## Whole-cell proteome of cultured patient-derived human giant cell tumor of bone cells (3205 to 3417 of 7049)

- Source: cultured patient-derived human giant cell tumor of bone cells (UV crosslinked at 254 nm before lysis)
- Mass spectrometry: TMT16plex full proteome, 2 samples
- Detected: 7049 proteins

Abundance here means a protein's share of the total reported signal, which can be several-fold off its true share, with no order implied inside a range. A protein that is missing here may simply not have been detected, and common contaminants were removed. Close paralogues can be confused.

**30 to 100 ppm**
A0A096LPI6 (Uncharacterized protein); AARS2 (Alanine--tRNA ligase, mitochondrial); ABHD11 (sn-1-specific diacylglycerol lipase ABHD11); ABHD14B (Putative protein-lysine deacylase ABHD14B); ACTR1B (Beta-centractin); ACYP1 (Acylphosphatase); AIFM2 (Ferroptosis suppressor protein 1); AKAP10 (A-kinase anchor protein 10, mitochondrial); ALDH5A1 (Succinate-semialdehyde dehydrogenase, mitochondrial); ALDOC (Fructose-bisphosphate aldolase C); ALG2 (Alpha-1,3/1,6-mannosyltransferase ALG2); ALG5 (Dolichyl-phosphate beta-glucosyltransferase); ANO6 (Anoctamin-6); AP1G2 (AP-1 complex subunit gamma-like 2); ARGLU1 (Arginine and glutamate-rich protein 1); ARHGAP21 (Rho GTPase-activating protein 21); ARID2 (AT-rich interactive domain-containing protein 2); ARL2 (ADP-ribosylation factor-like protein 2); ARMC1 (Armadillo repeat-containing protein 1); ARMH3 (Armadillo-like helical domain-containing protein 3).
ARMT1 (Damage-control phosphatase ARMT1); ARPP19 (cAMP-regulated phosphoprotein 19); ATP5F1E (ATP synthase F(1) complex subunit epsilon, mitochondrial); ATP5IF1 (ATPase inhibitor, mitochondrial); ATP5PD (ATP synthase peripheral stalk subunit d, mitochondrial); BABAM1 (BRISC and BRCA1-A complex member 1); BRD8 (Bromodomain-containing protein 8); BST2 (Bone marrow stromal antigen 2); CASP1 (Caspase); CASP4 (Caspase); CBR3 (Carbonyl reductase [NADPH] 3); CBX1 (Chromobox protein homolog 1); CCDC90B (Coiled-coil domain-containing protein 90B, mitochondrial); CD44 (CD44 antigen); CDCA2 (Cell division cycle-associated protein 2); CEP131 (Centrosomal protein of 131 kDa); CHID1 (Chitinase domain-containing protein 1); CHM (Rab proteins geranylgeranyltransferase component A 1); CNOT9 (CCR4-NOT transcription complex subunit 9); CNTNAP1 (Contactin-associated protein 1).
DCXR (L-xylulose reductase); DENR (Density-regulated protein); DHX8 (ATP-dependent RNA helicase DHX8); DPP8 (Dipeptidyl peptidase 8); DUSP12 (Dual specificity protein phosphatase 12); DYRK1A (Dual specificity tyrosine-phosphorylation-regulated kinase 1A); EDEM3 (ER degradation-enhancing alpha-mannosidase-like protein 3); EMC2 (ER membrane protein complex subunit 2); ENDOD1 (Endonuclease domain-containing 1 protein); EPG5 (Ectopic P granules protein 5 homolog); EXOSC2 (Exosome complex component RRP4); FAH (Fumarylacetoacetase); FAM65A (Protein FAM65A); FARP1 (FERM, RhoGEF and pleckstrin domain-containing protein 1); FAS (Tumor necrosis factor receptor superfamily member 6); FBXW11 (F-box/WD repeat-containing protein 11); FMR1 (Fragile X messenger ribonucleoprotein 1); GFM2 (Ribosome-releasing factor 2, mitochondrial); GNAI2 (Guanine nucleotide-binding protein G(i) subunit alpha-2); GPC4 (Glypican-4).
GPD1L (Glycerol-3-phosphate dehydrogenase 1-like protein); GSDMD (Gasdermin domain containing 1, isoform CRA_d); GTF2H1 (General transcription factor IIH subunit 1); HAUS6 (HAUS augmin-like complex subunit 6); HDAC7 (Histone deacetylase); HPS3 (Hermansky-Pudlak syndrome 3 protein); HS1BP3 (HCLS1-binding protein 3); IFIT3 (Interferon-induced protein with tetratricopeptide repeats 3); IFIT5 (Interferon-induced protein with tetratricopeptide repeats 5); INTS12 (Integrator complex subunit 12); INTS2 (Integrator complex subunit 2); ISG20L2 (Interferon-stimulated 20 kDa exonuclease-like 2); KIF1C (Kinesin-like protein KIF1C); KIF20B (Kinesin-like protein KIF20B); KIRREL1 (Kin of IRRE-like protein 1); LCLAT1 (Lysocardiolipin acyltransferase 1); LENG8 (Leukocyte receptor cluster member 8); LGMN (Legumain); LMAN2L (VIP36-like protein); LNPK (Endoplasmic reticulum junction formation protein lunapark).
MAP2K4 (Dual specificity mitogen-activated protein kinase kinase 4); MBOAT7 (Membrane-bound acylglycerophosphatidylinositol O-acyltransferase MBOAT7); MCCC1 (Methylcrotonoyl-CoA carboxylase subunit alpha, mitochondrial); MEAK7 (MTOR-associated protein MEAK7); MED16 (Mediator of RNA polymerase II transcription subunit 16); MICALL2 (MICAL-like protein 2); MKRN2 (Probable E3 ubiquitin-protein ligase makorin-2); MLH1 (DNA mismatch repair protein Mlh1); MNAT1 (CDK-activating kinase assembly factor MAT1); MOCS3 (Adenylyltransferase and sulfurtransferase MOCS3); MRM3 (rRNA methyltransferase 3, mitochondrial); MRPL40 (Large ribosomal subunit protein mL40); MRPL57 (Large ribosomal subunit protein mL63); MRTFB (Myocardin-related transcription factor B); MTCH2 (Mitochondrial carrier homolog 2); MTHFS (5-formyltetrahydrofolate cyclo-ligase); MTMR2 (Myotubularin-related protein 2); MVK (Mevalonate kinase); MYH14 (Myosin-14); MYL6 (Myosin light polypeptide 6).
MYO19 (Unconventional myosin-XIX); NAGA (Alpha-N-acetylgalactosaminidase); NDRG1 (Protein NDRG1); NDUFV2 (NADH dehydrogenase [ubiquinone] flavoprotein 2, mitochondrial); NELFCD (Negative elongation factor C/D); NFRKB (Nuclear factor related to kappa-B-binding protein); NIT1 (Deaminated glutathione amidase); NOP10 (H/ACA ribonucleoprotein complex subunit 3); NRM (Nurim); NSD3 (Histone-lysine N-methyltransferase NSD3); NSMCE4A (Non-structural maintenance of chromosomes element 4 homolog A); NUP88 (Nuclear pore complex protein Nup88); OBSL1 (Obscurin-like protein 1); OPLAH (5-oxoprolinase); PACS1 (Phosphofurin acidic cluster sorting protein 1); PAPD5 (Non-canonical poly(A) RNA polymerase PAPD5); PDP1 ([Pyruvate dehydrogenase [acetyl-transferring]]-phosphatase 1, mitochondrial); PEAK1 (Inactive tyrosine-protein kinase PEAK1); PGRMC2 (Membrane-associated progesterone receptor component 2); PHKG2 (Phosphorylase b kinase gamma catalytic chain, liver/testis isoform).
PHPT1 (14 kDa phosphohistidine phosphatase); PI4KB (Phosphatidylinositol 4-kinase beta); PNPO (Pyridoxine-5'-phosphate oxidase); POLE (DNA polymerase epsilon catalytic subunit A); PPIL3 (Peptidyl-prolyl cis-trans isomerase-like 3); PPIL4 (Peptidyl-prolyl cis-trans isomerase-like 4); PPIP5K2 (Inositol hexakisphosphate and diphosphoinositol-pentakisphosphate kinase 2); PPM1F (Protein phosphatase 1F); PPOX (Protoporphyrinogen oxidase); PRCP (Lysosomal Pro-X carboxypeptidase); PRKG1 (cGMP-dependent protein kinase 1); PRMT7 (Protein arginine N-methyltransferase 7); PRPSAP1 (Phosphoribosyl pyrophosphate synthase-associated protein 1); PSMD10 (26S proteasome non-ATPase regulatory subunit 10); PSME3IP1 (PSME3-interacting protein); PTCD2 (Pentatricopeptide repeat-containing protein 2, mitochondrial); PTPA (Serine/threonine-protein phosphatase 2A activator); PTPN9 (Tyrosine-protein phosphatase non-receptor type 9); PTPRM (Receptor-type tyrosine-protein phosphatase mu); PYCARD (Apoptosis-associated speck-like protein containing a CARD).
QSER1 (Glutamine and serine-rich protein 1); RAB21 (Ras-related protein Rab-21); RAB23 (Ras-related protein Rab-23); RABGGTB (Geranylgeranyl transferase type-2 subunit beta); RBM34 (RNA-binding protein 34); RGS10 (Regulator of G-protein signaling 10); RING1 (E3 ubiquitin-protein ligase RING1); RINT1 (RAD50-interacting protein 1); RIOK2 (Serine/threonine-protein kinase RIO2); RPIA (Ribose-5-phosphate isomerase); RPL29 (Large ribosomal subunit protein eL29); RPS6KA4 (Ribosomal protein S6 kinase); RTCA (RNA 3'-terminal phosphate cyclase); RTFDC1 (Protein RTF2 homolog); SAP130 (Histone deacetylase complex subunit SAP130); SARS2 (Serine--tRNA ligase, mitochondrial); SCD (Stearoyl-CoA desaturase); SDSL (Serine dehydratase-like); SEC61B (Protein transport protein Sec61 subunit beta); SEMA3C (Semaphorin-3C).
SETD7 (Histone-lysine N-methyltransferase SETD7); SH3BP1 (SH3 domain-binding protein 1); SIPA1L3 (Signal-induced proliferation-associated 1-like protein 3); SIRPA (Tyrosine-protein phosphatase non-receptor type substrate 1); SIRT1 (NAD-dependent protein deacetylase sirtuin-1); SLC12A4 (Solute carrier family 12 member 4); SLC16A1 (Monocarboxylate transporter 1); SLC25A19 (Mitochondrial thiamine pyrophosphate carrier); SMAP1 (Stromal membrane-associated protein 1); SMC6 (Structural maintenance of chromosomes protein 6); SMG9 (Nonsense-mediated mRNA decay factor SMG9); SPC25 (Kinetochore protein Spc25); SSR1 (Translocon-associated protein subunit alpha); SSU72 (RNA polymerase II subunit A C-terminal domain phosphatase SSU72); STEAP3 (Metalloreductase STEAP3); STIM1 (Stromal interaction molecule 1); STXBP5 (Syntaxin-binding protein 5); SUDS3 (Sin3 histone deacetylase corepressor complex component SDS3); SULT1A1 (Sulfotransferase 1A1); SYNE3 (Nesprin-3).
TAB2 (TGF-beta-activated kinase 1 and MAP3K7-binding protein 2); TACC2 (Transforming acidic coiled-coil-containing protein 2); TBC1D10B (TBC1 domain family member 10B); TCF20 (Transcription factor 20); TENM3 (Teneurin-3); TK1 (Thymidine kinase, cytosolic); TLE3 (Transducin-like enhancer protein 3); TPBG (Trophoblast glycoprotein); TRAPPC6B (Trafficking protein particle complex subunit 6B); TRAPPC9 (Trafficking protein particle complex subunit 9); TRIM32 (E3 ubiquitin-protein ligase TRIM32); TRMT61A (tRNA (adenine(58)-N(1))-methyltransferase catalytic subunit TRMT61A); TRPS1 (Zinc finger transcription factor Trps1); TSC1 (Hamartin); TSC2 (Tuberin); TSPO (Putative peripheral benzodiazepine receptor-related protein); TTC1 (Tetratricopeptide repeat protein 1); TTI2 (TELO2-interacting protein 2); TUT4 (Terminal uridylyltransferase 4); UBXN4 (UBX domain-containing protein 4).
UCK2 (Uridine-cytidine kinase 2); UFSP2 (Ufm1-specific protease 2); UROD (Uroporphyrinogen decarboxylase); USP16 (Ubiquitin carboxyl-terminal hydrolase 16); VAC14 (Protein VAC14 homolog); VPS35L (VPS35 endosomal protein-sorting factor-like); VPS4A (Vacuolar protein sorting-associated protein 4A); VPS51 (Vacuolar protein sorting-associated protein 51 homolog); VPS52 (Vacuolar protein sorting-associated protein 52 homolog); WDR35 (WD repeat-containing protein 35); WDR77 (Methylosome protein WDR77); ZC2HC1A (Zinc finger C2HC domain-containing protein 1A); ZDHHC5 (Palmitoyltransferase ZDHHC5).